**Homo sapiens Transcription initiation factor TFIID subunit 3 (TAF3)**

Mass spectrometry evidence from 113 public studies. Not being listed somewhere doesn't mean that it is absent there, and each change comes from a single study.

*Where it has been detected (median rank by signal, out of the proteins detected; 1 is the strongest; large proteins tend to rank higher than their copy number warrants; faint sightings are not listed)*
- IMR-90 cells — rank 1400 of 8100 (1 study)
- spleen — rank 1000 of 3200 (1 study)
- NCI-H929 cells — rank 3100 of 8500 (1 study)
- Flp-In T-REx 293 cells — rank 3100 of 8300 (1 study)
- WM239A cells — rank 2900 of 7200 (1 study)
- JJN-3 cells — rank 3400 of 8400 (1 study)
- CD4+ T cells — rank 3900 of 7700 (2 studies, 3300 to 4500)
- A549 cells (Homo sapiens with Influenza B virus) — rank 3300 of 5300 (1 study)
- KM12 cells — rank 3700 of 6700 (1 study)
- induced pluripotent stem cells — rank 4300 of 8800 (4 studies, 3200 to 5600)
- NCI-H660 cells — rank 4500 of 9500 (1 study)
- D283 Med cells — rank 4500 of 9600 (1 study)
- trophectoderm-like cells — rank 4400 of 8600 (1 study)
- T-ALL cells — rank 4100 of 7500 (1 study)
- embryoid bodies — rank 4700 of 9500 (1 study)
- Ramos cells — rank 3900 of 6600 (1 study)
- OCI-Ly1 cells — rank 4400 of 7900 (1 study)
- Flp-In 293 cells — rank 4400 of 7700 (1 study)
- MAST109 cells — rank 4800 of 8700 (1 study)
- K562 cells — rank 4300 of 7100 (3 studies, 4000 to 5700)
- Jurkat cells — rank 4500 of 7700 (3 studies, 4300 to 5000)
- iPSC-derived cardiomyocytes — rank 5400 of 11000 (1 study)
- KCNR cells — rank 4800 of 8700 (1 study)
- MCF10A cells — rank 4100 of 6300 (1 study)
- HEK293T cells — rank 4700 of 8100 (7 studies, 3000 to 6100)
- U937 cells — rank 4500 of 7300 (1 study)
- MCF-7 cells — rank 4700 of 7900 (6 studies, 1400 to 5900)
- RC-K8 cells — rank 4700 of 7800 (1 study)
- HaCaT cells (Homo sapiens with Human alphaherpesvirus 1) — rank 4300 of 6600 (1 study)
- Huh7 cells — rank 5300 of 9800 (3 studies, 5000 to 5700)
- SK-N-BE(2) cells — rank 4600 of 7600 (1 study)
- U2OS cells — rank 4800 of 8100 (4 studies, 3900 to 6600)
- A549 cells (Homo sapiens with Influenza A virus) — rank 5100 of 8600 (1 study)
- foreskin fibroblasts — rank 5200 of 9000 (1 study)
- ovarian tumor — rank 4800 of 7300 (1 study)
- A549 cells — rank 5000 of 7900 (1 study)
- OPM-2 cells — rank 5100 of 8100 (1 study)
- PC-3 cells — rank 5300 of 9000 (1 study)
- HMC3 cells — rank 5100 of 8100 (2 studies, 4600 to 5500)
- MM.1S cells — rank 5100 of 8300 (1 study)
- Mast97 cells — rank 5300 of 8700 (1 study)
- PSN1 cells — rank 5400 of 8900 (1 study)
- SNU-C5 cells (Homo sapiens with Escherichia coli) — rank 5500 of 9100 (1 study)
- embryonic stem cells — rank 5600 of 9300 (2 studies, 4700 to 6400)
- SNU-C5 cells — rank 5100 of 8000 (1 study)
- LP-1 cells — rank 5200 of 8100 (1 study)
- endothelial colony forming cells — rank 5300 of 8300 (1 study)
- RKO cells — rank 5000 of 7300 (1 study)
- LNCaP cells — rank 5500 of 8800 (1 study)
- HFFF-TERT fibroblasts (Homo sapiens with Human betaherpesvirus 5) — rank 5200 of 7800 (1 study)
- HaCaT cells — rank 5300 of 8100 (2 studies, 4100 to 6500)
- HEK293 cells — rank 5400 of 8400 (6 studies, 4400 to 7400)
- KBM-7 cells — rank 5200 of 7500 (1 study)
- HAP1 cells — rank 5400 of 8100 (4 studies, 4900 to 6400)
- NALM-6 cells — rank 5400 of 8100 (1 study)
- HCT116 cells — rank 6100 of 9700 (2 studies, 5700 to 6400)
- HepG2 cells — rank 5600 of 8200 (5 studies, 2700 to 5800)
- SH-SY5Y cells — rank 6000 of 9400 (4 studies, 4900 to 6700)
- LS180 cells — rank 6700 of 11000 (1 study)
- HT-29 cells — rank 6100 of 9100 (3 studies, 3500 to 6100)
- 1321N1 cells — rank 6800 of 11000 (1 study)
- T-REx-293 cells — rank 6200 of 8900 (1 study)
- prostate cancer cells — rank 6500 of 9600 (1 study)
- lymphoma cell lines — rank 6400 of 9100 (1 study)
- Merkel cell carcinoma xenograft tumor (Homo sapiens with Mus musculus) — rank 6900 of 11000 (1 study)
- SK-MEL-28 cells — rank 7500 of 11000 (1 study)

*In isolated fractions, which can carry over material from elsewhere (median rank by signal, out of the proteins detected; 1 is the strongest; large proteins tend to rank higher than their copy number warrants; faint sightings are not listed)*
- Huh7 cells, nucleus — rank 990 of 4200 (1 study)
- HEK293 cells, chromatin — rank 1200 of 4500 (1 study)

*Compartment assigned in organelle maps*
- nucleus — NCI-H1568 cells, NCI-H1975 cells, NCI-H2009 cells, NCI-H727 cells, HEK293 cells
- nucleosol — HCC827 cells, MCF7 cells

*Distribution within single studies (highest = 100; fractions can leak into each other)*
- MDA-MB-453 cells 100, SUM185PE cells 76, HCC1937 cells 60, HCC1599 cells 56, down to BT-549 cells 30
- fractions of neural stem cells: nucleus 100, whole 29, cytosol 25

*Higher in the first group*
- 25 µM mitragynine (24 h) vs DMSO vehicle — human HT-29 colorectal adenocarcinoma cells — 2.1× (n=5)
- 50 µM mitragynine (24 h) vs DMSO vehicle — human HT-29 colorectal adenocarcinoma cells — 4.2× (n=5)
- iPSC 201B7 vs parental dermal fibroblasts — human induced pluripotent stem cells 201B7 vs human dermal fibroblasts HDF1388 in culture — 1.9× (n=3)
- day 7 of differentiation vs day 0 iPSCs — human Ff-I01 iPSCs differentiated into hepatocyte-like cells in 2D culture — 1.5× (n=3)
- WEHI-092 (10 µM, 24 h) vs DMSO — human MDA-MB-231 breast cancer cells — 1.7× (n=4)
- PRLX-93936 (500 nM, 10 h) vs DMSO — human PANC-1 pancreatic cancer cells — 1.6× (n=3)
- 500 nM decitabine vs untreated — human SKOV3-IP1 ovarian cancer cells — 3.2× (n=3)

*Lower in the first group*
- EBV infection (2 days) vs uninfected — primary B cells isolated from human peripheral blood and cultured — 1.5× (n=3)
- EBV infection (4 days) vs uninfected — primary B cells isolated from human peripheral blood and cultured — 1.7× (n=3)
- EBV infection (7 days) vs uninfected — primary B cells isolated from human peripheral blood and cultured — 1.7× (n=3)
- EBV infection (14 days) vs uninfected — primary B cells isolated from human peripheral blood and cultured — 1.8× (n=3)
- EBV infection (28 days) vs uninfected — primary B cells isolated from human peripheral blood and cultured — 1.8× (n=3)
- STBD1 siRNA knockdown vs control siRNA — human clear cell renal cell carcinoma (ccRCC) cell line cells — 2.5× (n=3)
- embryoid body differentiation vs undifferentiated stem cells — embryoid bodies differentiated from human HS980 embryonic stem cells vs human HS980 embryonic stem cells — 1.5× (n=3)
- 5 µM FRB44 vs untreated — patient-derived GNS166 glioma stem cells cultured as adherent neural stem cell cultures — 1.5× (n=4)
- NDUFA8 knockout vs wild type — human HEK293T cells — 1.8× (n=3)
- cysteine-free medium vs complete medium (24 h) — human HEK293T cells — 2.2× (n=4)
- replicative senescent vs proliferative — NP-40-insoluble fraction of human IMR90 lung fibroblasts — 1.6× (n=4)
- day 1 vs day 0 of neuronal differentiation — H9 human embryonic stem cells differentiating into induced neurons by NGN2 induction — 1.4× (n=2)
- day 2 vs day 0 of neuronal differentiation — H9 human embryonic stem cells differentiating into induced neurons by NGN2 induction — 1.4× (n=2)
- day 8 vs day 0 of neuronal differentiation — H9 human embryonic stem cells differentiating into induced neurons by NGN2 induction — 1.4× (n=2)
- day 10 vs day 0 of neuronal differentiation — H9 human embryonic stem cells differentiating into induced neurons by NGN2 induction — 1.4× (n=2)
- day 7 of neuronal induction vs undifferentiated iPSCs — human iPSC-derived cells carrying doxycycline-inducible NGN2, cultured feeder-free — quantified only in iPSC (n=3)
- iPSC-derived endothelial cells (day 21) vs undifferentiated iPSCs — human iPSC-derived endothelial cells vs human induced pluripotent stem cells — 3.3× (n=3)
- day 10 of neuronal differentiation vs undifferentiated iPSCs — human KOLF2.1J iPSCs differentiated into neurons in culture — 1.9× (n=5)
- day 14 of neuronal differentiation vs undifferentiated iPSCs — human KOLF2.1J iPSCs differentiated into neurons in culture — 2.4× (n=5)
- day 21 of neuronal differentiation vs undifferentiated iPSCs — human KOLF2.1J iPSCs differentiated into neurons in culture — 3.5× (n=5)
- day 28 of neuronal differentiation vs undifferentiated iPSCs — human KOLF2.1J iPSCs differentiated into neurons in culture — 4× (n=5)
- LNCaP prostate cancer cells vs benign RWPE-1 cells, both in MEM — human LNCaP prostate cancer cells vs human RWPE-1 benign prostate epithelial cells — 1.8× (n=3)
- long-term estrogen-deprived (LTED) vs parental, both serum-starved and unstimulated — human MCF7 breast cancer cells — 2× (n=3)
- palbociclib (7 days) vs DMSO, serum-free medium for the last 24 h — human MDA-MB-231 breast cancer cells — 1.3× (n=3)
- day 8 vs day 0 of neuronal induction, 2D culture — human ReNcell neural stem cells differentiated into neurons — 1.5× (n=2)
- day 18 vs day 0 of neuronal induction, 2D culture — human ReNcell neural stem cells differentiated into neurons — 1.4× (n=2)
- day 8 vs day 0 of neuronal induction, 3D culture — human ReNcell neural stem cells differentiated into neurons — 1.8× (n=2)
- day 18 vs day 0 of neuronal induction, 3D culture — human ReNcell neural stem cells differentiated into neurons — 2.1× (n=2)

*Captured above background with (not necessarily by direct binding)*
- GFP-NLS-TAF2 pull-down vs control pull-down — anti-GFP pull-downs from chromatin extracts of human cultured cells — quantified only in GFP-NLS-TAF2 (n=3)
- BirA*-METTL3 (N-terminal) pull-down vs BirA* alone — streptavidin BioID pull-downs from human HEK293 T-REx Flp-In cells — 2.2× (n=4)
- full-length RNPS1-TurboID vs NLS-TurboID control — streptavidin pull-downs of biotinylated proteins from human HEK293 Flp-In T-REx cells expressing FLAG-TurboID constructs — quantified only in RNPS1 full-length (n=4)
- RNPS1 C-terminal deletion-TurboID vs NLS-TurboID control — streptavidin pull-downs of biotinylated proteins from human HEK293 Flp-In T-REx cells expressing FLAG-TurboID constructs — quantified only in RNPS1 DelC (n=4)
- full-length RNPS1-UltraID vs NLS-UltraID control — streptavidin pull-downs of biotinylated proteins from human HEK293 Flp-In T-REx cells expressing Myc-UltraID constructs — quantified only in RNPS1 full-length (n=4)
- TurboID-CSN5 with biotin vs without biotin — streptavidin pull-downs from human RPMI8226 cells expressing TurboID-CSN5 — 3.4× (n=3)

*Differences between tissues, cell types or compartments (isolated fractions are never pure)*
- nucleus vs cytosol, resting cells — Homo sapiens CD4+ T cells — 13× higher (n=3)
- nuclear vs cytoplasmic fraction, mock-infected — Homo sapiens foreskin fibroblasts — quantified only in Nucleus mock (n=3)
- HUVECs vs iPSCs — Homo sapiens — 3.5× lower (n=3)
- nucleus vs whole cell input — human neural stem cells — 3.4× higher (n=4)
- nucleus vs cytosol — human neural stem cells — 3.9× higher (n=4)

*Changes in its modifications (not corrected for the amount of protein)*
- S183 phosphorylation (Q5VWG9): GLP-1 (100 nM) vs buffer with 10 mM glucose — human pancreatic islets from an organ donor — 1.8× lower (n=4)
- S199 phosphorylation (Q5VWG9): 30 min anti-IgM stimulation vs unstimulated, both with DMSO solvent — human BL-2 Burkitt lymphoma cells — 1.7× higher (n=2)
- S199 phosphorylation (Q5VWG9): 10% serum (10 min) vs untreated — human DLD-1 cells — 2.8× higher (n=4)
- S199 phosphorylation (Q5VWG9): 10% serum (10 min) vs untreated — human HepG2 cells — 2.8× higher (n=4)
- S199 phosphorylation (Q5VWG9): 10% serum (10 min) vs untreated — human ML-1 cells — 1.8× higher (n=4)
- S243 phosphorylation (Q5VWG9): 10% serum (10 min) vs untreated — human cardiac myocytes (HCM) in culture — 3× lower (n=4)
- S243 phosphorylation (Q5VWG9): cisplatin for 24 h vs untreated, V5-CT45 cells — human OVCAR5 ovarian cancer cells — 2.7× lower (n=4)
- S278 phosphorylation (Q5VWG9): DYRK1A(WT)-SFB overexpression vs parental — human RPE-1 retinal pigment epithelial cells — 2× lower (n=4)
- S278 phosphorylation (Q5VWG9): kinase-dead DYRK1A(K188R)-SFB vs wild-type DYRK1A-SFB overexpression — human RPE-1 retinal pigment epithelial cells — 1.7× higher (n=4)
- S278 phosphorylation (Q5VWG9): 8 days vs 0 min of differentiation — human pluripotent stem cells differentiating into cerebral organoids — 1.3× lower (n=4)
- S297 phosphorylation (Q5VWG9): DYRK1A(WT)-SFB overexpression vs parental — human RPE-1 retinal pigment epithelial cells — 1.9× lower (n=4)
- S297 phosphorylation (Q5VWG9): kinase-dead DYRK1A(K188R)-SFB vs wild-type DYRK1A-SFB overexpression — human RPE-1 retinal pigment epithelial cells — 1.6× higher (n=4)
- S317 and/or S320 phosphorylation (Q5VWG9): vvDD-IL2 vaccinia virus infection vs mock — human PANC-1 pancreatic carcinoma cells — 1.5× higher (n=4)
- S427 phosphorylation (Q5VWG9): 10% serum (10 min) vs untreated — human HepG2 cells — 19× higher (n=4)
- S427 phosphorylation (Q5VWG9): vvDD-IL2 vaccinia virus infection vs mock — human PANC-1 pancreatic carcinoma cells — 2.1× higher (n=4)
- S518 phosphorylation (Q5VWG9): 30 min anti-IgM stimulation vs unstimulated, both with DMSO solvent — human BL-2 Burkitt lymphoma cells — 2.2× lower (n=2)
- S667 phosphorylation (Q5VWG9): 10% serum (10 min) vs untreated — human cardiac myocytes (HCM) in culture — 1.9× higher (n=4)
- S667 phosphorylation (Q5VWG9): 10% serum (10 min) vs untreated — human ML-1 cells — 99× higher (n=4)
- S755 phosphorylation (Q5VWG9): 30 min anti-IgM stimulation vs unstimulated, both with DMSO solvent — human BL-2 Burkitt lymphoma cells — 1.3× lower (n=2)
- S755 phosphorylation (Q5VWG9): 10% serum (10 min) vs untreated — human cardiac myocytes (HCM) in culture — 1.8× lower (n=4)
- T237 phosphorylation (Q5VWG9): 10% serum (10 min) vs untreated — human cardiac myocytes (HCM) in culture — 250× lower (n=4)
- T333 phosphorylation (Q5VWG9): 10% serum (10 min) vs untreated — human cardiac myocytes (HCM) in culture — 2.3× higher (n=4)
- T364 phosphorylation (Q5VWG9): 30 min anti-IgM stimulation vs unstimulated, both with DMSO solvent — human BL-2 Burkitt lymphoma cells — 1.5× lower (n=2)
- T433 phosphorylation (Q5VWG9): 10% serum (10 min) vs untreated — human BT-474 cells — 3.2× higher (n=4)
- T433 phosphorylation (Q5VWG9): 10% serum (10 min) vs untreated — human HaCaT cells — 2.4× higher (n=4)
- T433 phosphorylation (Q5VWG9): SCF (8 min) vs untreated — human skin-derived mast cells cultured from skin — 5.1× higher (n=3)
- T433 phosphorylation (Q5VWG9): SCF (30 min) vs untreated — human skin-derived mast cells cultured from skin — 4.4× higher (n=3)
- T433 phosphorylation (Q5VWG9): SCF (8 min) vs untreated — human skin-derived mast cells cultured from foreskin tissue — 5.1× higher (n=3)
- T433 phosphorylation (Q5VWG9): SCF (30 min) vs untreated — human skin-derived mast cells cultured from foreskin tissue — 4.4× higher (n=3)
- T501 phosphorylation (Q5VWG9): 10% serum (10 min) vs untreated — human ML-1 cells — 2.3× lower (n=4)
- T794 phosphorylation (Q5VWG9): 10% serum (10 min) vs untreated — human BT-474 cells — 1.6× lower (n=4)
- Y491 phosphorylation (Q5VWG9): additional 10% serum (10 min) vs untreated — human SU-DHL-4 cells — 18× higher (n=4)